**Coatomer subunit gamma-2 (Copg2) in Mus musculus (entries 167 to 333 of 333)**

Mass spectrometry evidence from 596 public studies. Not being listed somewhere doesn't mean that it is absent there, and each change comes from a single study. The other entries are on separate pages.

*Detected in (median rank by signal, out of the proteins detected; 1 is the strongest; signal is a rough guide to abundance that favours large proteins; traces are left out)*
- preMegE bone marrow progenitors: rank 1600 of 4200 (1 study)
- Pfa1 cells: rank 1600 of 4100 (1 study)
- microglia: rank 2000 of 6000 (9 studies, middle half 1600 to 2200)
- primary neurons: rank 2400 of 9200 (1 study)
- forearm bone: rank 2000 of 6400 (1 study)
- spinal cord stem cell cultures: rank 1800 of 4900 (1 study)
- EpH4 cells: rank 1100 of 1800 (1 study)
- heart left ventricle: rank 1700 of 4600 (4 studies, 1000 to 2000)
- N9 microglia: rank 2000 of 6300 (1 study)
- hematopoietic progenitor cells: rank 2100 of 6600 (1 study)
- macrophages: rank 1900 of 5500 (2 studies, 1600 to 2200)
- left atrium: rank 1900 of 5300 (2 studies)
- cerebral cortex: rank 2000 of 6300 (11 studies, middle half 1900 to 2400)
- hippocampal CA pyramidal cell layer: rank 1600 of 3800 (1 study)
- calvarial osteoblasts: rank 1800 of 4800 (1 study)
- cecal submucosal edema: rank 1200 of 2100 (1 study)
- skin fibroblasts: rank 1900 of 5400 (1 study)
- Th17 cells: rank 1800 of 4600 (2 studies, 1400 to 2200)
- mesangial cells: rank 1600 of 3500 (1 study)
- pelvis: rank 2100 of 6100 (1 study)
- preCFU-E bone marrow progenitors: rank 1800 of 4400 (1 study)
- subcutaneous white adipose tissue: rank 2100 of 5900 (2 studies, 1700 to 2400)
- hepatocytes: rank 1900 of 4900 (4 studies, 1000 to 2400)
- bone marrow-derived dendritic cells: rank 1500 of 3200 (1 study)
- pericytes: rank 1900 of 5000 (1 study)
- tail tendon: rank 1300 of 2300 (1 study)
- immortalized bone marrow-derived macrophages: rank 2000 of 5400 (2 studies, 1000 to 3000)
- Th2 cells: rank 2300 of 7200 (2 studies, 1400 to 3200)
- femur: rank 2100 of 6200 (1 study)
- colon: rank 1600 of 3700 (10 studies, middle half 1300 to 2000)
- brain: rank 2100 of 5800 (33 studies, middle half 1800 to 2500)
- cecum: rank 1800 of 4200 (1 study)
- lung: rank 2100 of 6000 (16 studies, middle half 1900 to 2300)
- GT1-7 cells: rank 1700 of 3700 (1 study)
- E0771 cells: rank 2100 of 6000 (1 study)
- neural stem cells: rank 1800 of 4000 (3 studies, 1600 to 2100)
- CD8+ T cells: rank 2300 of 6700 (11 studies, middle half 1900 to 2500)
- AML12 cells: rank 1700 of 3900 (2 studies, 1400 to 2100)
- intestinal epithelial cells: rank 2400 of 7300 (1 study)
- prostate: rank 1600 of 3100 (2 studies, 1500 to 1600)
- small intestine: rank 2200 of 6000 (2 studies, 1700 to 2700)
- sciatic nerve: rank 2100 of 5500 (6 studies, 810 to 2800)
- jejunum: rank 2100 of 5400 (3 studies, 1900 to 2200)
- right ventricle: rank 2000 of 4900 (3 studies, 1800 to 2600)
- glomerulus: rank 1800 of 4100 (4 studies, 1500 to 2400)
- peritoneal macrophages: rank 2400 of 6800 (1 study)
- Y1 cells: rank 1700 of 3400 (1 study)
- Hoxb8-derived neutrophils: rank 1800 of 3900 (1 study)
- T-cell blasts: rank 1900 of 4100 (1 study)
- subcutaneous adipose tissue: rank 2300 of 6200 (2 studies, 2200 to 2400)
- hypothalamus: rank 2300 of 6200 (4 studies, 2100 to 3000)
- left ventricle: rank 2100 of 4800 (5 studies, 1600 to 2600)
- cortico-hippocampal neurons: rank 1800 of 3800 (1 study)
- kidney tubules: rank 2400 of 6100 (2 studies, 2200 to 2500)
- intestine: rank 2600 of 7600 (3 studies, 2600 to 3700)
- pancreatic epithelial cells: rank 2200 of 5400 (1 study)
- hippocampus: rank 2100 of 4800 (29 studies, middle half 1800 to 2300)
- gonadal adipose tissue: rank 2400 of 6400 (1 study)
- brown adipose tissue: rank 2100 of 4700 (5 studies, 1800 to 2500)
- heart: rank 2100 of 4700 (16 studies, middle half 1600 to 2500)
- spinal cord: rank 2200 of 5300 (2 studies, 2100 to 2400)
- pluripotent stem cells: rank 2600 of 7000 (1 study)
- activated splenocytes: rank 2200 of 5000 (1 study)
- fibroblasts: rank 2500 of 6400 (2 studies, 2300 to 2800)
- pancreatic cancer cells: rank 2700 of 7100 (1 study)
- hippocampal neurons: rank 2900 of 8000 (1 study)
- striatum: rank 2400 of 5700 (7 studies, 1300 to 3100)
- aorta: rank 2100 of 4000 (2 studies, 1800 to 2400)
- adipose tissue: rank 2600 of 6500 (1 study)
- J774A.1 cells: rank 2500 of 5900 (1 study)
- pancreatic cancer organoids: rank 2300 of 5100 (1 study)
- small cell lung cancer cells: rank 2500 of 5700 (1 study)
- reprogrammed hepatocytes: rank 2000 of 3800 (1 study)
- frontal cortex: rank 2400 of 5400 (2 studies, 2400 to 2500)
- saliva: rank 1700 of 2700 (1 study)
- CGR8 cells: rank 2600 of 6000 (1 study)
- reticulocytes: rank 1800 of 2700 (1 study)
- cerebrospinal fluid: rank 1800 of 2800 (1 study)
- pre-B cells: rank 1900 of 3000 (2 studies, 1800 to 1900)
- primary hepatocytes: rank 2400 of 4900 (2 studies, 2300 to 2500)
- bEnd.3 cells: rank 2500 of 5300 (2 studies, 2400 to 2600)
- peripheral nerve: rank 1900 of 2900 (1 study)
- spleen T cells: rank 2000 of 3300 (1 study)
- embryonic fibroblasts: rank 2600 of 5700 (20 studies, middle half 2100 to 2800)
- dentate gyrus granule cell layer: rank 2100 of 3700 (1 study)
- gonadal white adipocytes: rank 3000 of 7600 (1 study)
- muscle: rank 2100 of 3500 (2 studies, 1900 to 2300)
- MEF cells: rank 2500 of 5100 (1 study)
- BV-2 cells: rank 2800 of 6100 (4 studies, 1700 to 3700)
- splenic red pulp macrophages: rank 2900 of 6400 (1 study)
- diaphragm: rank 2800 of 6100 (1 study)
- mast cells: rank 2900 of 6600 (1 study)
- osteoclasts: rank 2100 of 3400 (1 study)
- C2C12 myotubes: rank 2200 of 3800 (3 studies, 2200 to 2400)
- heart infarct border zone: rank 2000 of 2900 (1 study)
- liver-recruited macrophages: rank 2500 of 4600 (1 study)
- Hoxb8 progenitor cells: rank 2600 of 4800 (1 study)
- ventral tegmental area: rank 2100 of 3200 (1 study)
- small intestine epithelium: rank 2500 of 4200 (2 studies, 2100 to 2800)
- cortical GFP-negative cells: rank 2600 of 4700 (1 study)
- Hepa 1-6 cells: rank 3400 of 7800 (1 study)
- epididymal white adipose tissue: rank 2700 of 4800 (3 studies, 1700 to 2900)
- cultured hippocampal neurons: rank 2600 of 4400 (1 study)
- skeletal muscle: rank 2500 of 3800 (5 studies, 360 to 3400)
- quadriceps muscle: rank 2900 of 4700 (2 studies, 2200 to 3600)
- CLU177 cells: rank 2800 of 4100 (1 study)
- BMA3.1A7 cells: rank 3600 of 5500 (1 study)

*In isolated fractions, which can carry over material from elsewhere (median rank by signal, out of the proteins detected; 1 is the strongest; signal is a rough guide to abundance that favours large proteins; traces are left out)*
- neocortex, 80S ribosomes: rank 310 of 2200 (1 study)
- J774 macrophages, light membranes: rank 420 of 3100 (1 study)
- bone marrow, cytoplasm: rank 720 of 7300 (1 study)
- hippocampus, cytosol: rank 900 of 7800 (1 study)
- cerebral cortex, cytosol: rank 940 of 8200 (1 study)
- brain, nucleus: rank 580 of 3100 (1 study)
- bone marrow, membranes: rank 1000 of 8500 (1 study)
- macrophages, ribosomes: rank 420 of 1400 (1 study)
- mesothelial cells, cytosol: rank 770 of 4200 (1 study)
- brain endothelial cells, extracellular vesicles: rank 830 of 4900 (1 study)
- SCLC cells, extracellular vesicles: rank 580 of 2300 (1 study)
- heart, membranes: rank 870 of 4900 (1 study)
- bone marrow neutrophils, neutrophil extracellular traps: rank 900 of 4600 (1 study)
- intestinal organoids, mitochondria: rank 740 of 2700 (1 study)
- primary myoblasts, cytoplasm: rank 1000 of 3800 (1 study)
- retina, membranes: rank 1100 of 4200 (1 study)
- bone marrow neutrophils, neutrophil extracellular traps (Mus musculus with SFTS virus): rank 1100 of 4200 (1 study)
- heart left ventricle, soluble fraction: rank 1300 of 5500 (1 study)
- embryonic stem cells, nucleus: rank 1100 of 4200 (1 study)
- pancreas, soluble fraction: rank 1100 of 4000 (1 study)
- mesothelial cells, membranes: rank 1400 of 6000 (1 study)
- C2C12 cells, cytoplasm: rank 1500 of 6900 (1 study)
- MH-S cells, extracellular vesicles: rank 1200 of 4300 (1 study)
- hippocampus, synaptosomes: rank 1700 of 8100 (1 study)
- small intestinal epithelial cells, cytosol: rank 1300 of 4900 (1 study)
- cerebral cortex, synaptosomes: rank 1800 of 8100 (1 study)
- gonadal white adipocytes, culture medium: rank 1700 of 6900 (1 study)
- liver, cytoplasm: rank 1700 of 6600 (1 study)
- brain microvessels, microvascular fragments: rank 2300 of 9100 (1 study)
- cerebral cortex, synaptoneurosomes: rank 2500 of 8600 (1 study)

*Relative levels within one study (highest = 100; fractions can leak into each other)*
- 8-cell embryo 100, 4-cell embryo 92, morula 90, late 1-cell embryo 83, down to blastocyst 50
- cultured microglia 100, microglia 66, BV-2 cells 41
- spleen 100, bone marrow 98, stomach 96, lung 84, down to heart 34
- paw skin 100, dorsal root ganglion 20, dorsal spinal cord 8, sciatic nerve 8
- fractions of neural stem cells: cytosol 100, whole 73, nucleus 31

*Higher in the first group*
- day 4 neutrophils vs day 0 progenitors, control cells [neutrophils differentiated from mouse Hoxb8 cells for 4 days vs mouse Hoxb8 cell-derived progenitors, before differentiation]: 1.8-fold (n=3)
- Pkd1nl/nl vs wild type [extracted fraction of kidneys from mice]: 4.7-fold (n=4)
- postnatal day 15 vs day 10 [oocytes isolated from mouse ovaries]: 1.5-fold (n=6)
- 24 h 2D culture of primary hepatocytes vs whole liver [primary hepatocytes isolated from liver of adult male C57BL/6NTac mice and 2D-cultured vs liver of adult male C57BL/6NTac mice]: quantified only in Cultured 24 h (n=8)

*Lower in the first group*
- blastocyst vs full-grown oocyte [blastocysts from C57BL/6J female x PWK/PhJ male mice, cultured in vitro from 8-cell embryos vs full-grown oocytes of C57BL/6J female mice]: 2-fold (n=2)
- CD3/CD28 activation for 48 h vs non-stimulated, empty vector [primary CD4+ T cells from mice transduced with an empty vector]: 1.6-fold (n=4)
- wild-type C. rodentium-attached cells (6 dpi) vs uninfected [EpCAM+ colonic epithelial cells sorted from distal colon of C57BL/6 mice]: 1.5-fold (n=3)
- CRM12 C. rodentium-attached cells (6 dpi) vs uninfected [EpCAM+ colonic epithelial cells sorted from distal colon of C57BL/6 mice]: 1.3-fold (n=3)
- serum/LIF steady state vs 2iL ground state [mouse E14Tg2a embryonic stem cells]: 1.7-fold (n=3)
- long-acting glucagon analogue vs vehicle, chow diet [liver of mice]: 1.7-fold (n=4)
- IgE and IL-4 vs untreated [cultured primary mouse mast cells]: 1.5-fold (n=4)
- osmotic stress (sucrose 450 mosm/L, 24 h) vs control medium, both mock transfected [mouse embryonic fibroblast (MEF) cells]: 1.5-fold (n=5)
- valinomycin vs vehicle [mouse NIH-3T3 fibroblasts]: 1.5-fold (n=3)
- 14-week-old vs 4-week-old females [sciatic nerve of C57BL/6J mice]: 1.5-fold (n=3)

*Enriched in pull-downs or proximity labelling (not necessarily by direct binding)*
- CD3ζ-OST pull-down vs untagged control, both stimulated with T4 for 300 s [Strep-Tactin pull-downs from short-term expanded OT-I CD8+ T cells of mice]: 8.7-fold (n=3)
- gamma2-COP-ultraID pull-down vs Ago2-ultraID pull-down, mock-treated [streptavidin pull-downs from mouse P19 cells expressing gamma2-COP-ultraID vs streptavidin pull-downs from mouse P19 cells expressing ultraID-Ago2]: quantified only in gamma2-COP mock (n=3)
- R3 peptide pull-down vs A3 control peptide pull-down [pull-downs with biotinylated peptides from sciatic nerve axoplasm of mice]: 9.8-fold (n=3)

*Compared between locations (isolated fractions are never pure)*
- dorsal spinal cord vs dorsal root ganglia [Mus musculus]: 2.4-fold lower (n=6)
- kidney vs liver, ZT4 [Mus musculus nuclear extract]: 2-fold lower (n=3)
- liver vs brain [Mus musculus]: 1.5-fold higher (n=2)
- nucleus vs whole cell input [mouse neural stem cells]: 2.4-fold lower (n=4)
- nucleus vs cytosol [mouse neural stem cells]: 3.2-fold lower (n=4)
- TIS vs parental cell lysate [Mus musculus T-cell blasts]: 4.1-fold lower (n=3)

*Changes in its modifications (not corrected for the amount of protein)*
- Y826 phosphotyrosine (Q9QXK3): Fgfr2 lacking exon 18 vs full-length Fgfr2 [mouse NMuMG mammary epithelial cells stably expressing the indicated construct]: 2.6-fold lower (n=3)